**Tc00.1047053511465.10 (Proteasome activator protein PA26, putative) in Trypanosoma cruzi [Q4CPR5]**

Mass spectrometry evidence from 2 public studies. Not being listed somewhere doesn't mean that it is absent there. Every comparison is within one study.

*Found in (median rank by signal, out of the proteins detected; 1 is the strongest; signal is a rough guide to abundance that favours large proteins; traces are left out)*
• epimastigotes — rank 190 of 7500 (1 study)
• trypomastigotes — rank 220 of 3400 (1 study)
• cultured cells — rank 180 of 1900 (1 study)
• cultured cells — rank 320 of 1900 (1 study)
• amastigotes — rank 660 of 4700 (1 study)

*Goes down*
• amastigote vs epimastigote stage — Trypanosoma cruzi CL Brener parasites — 4.2x (n=8)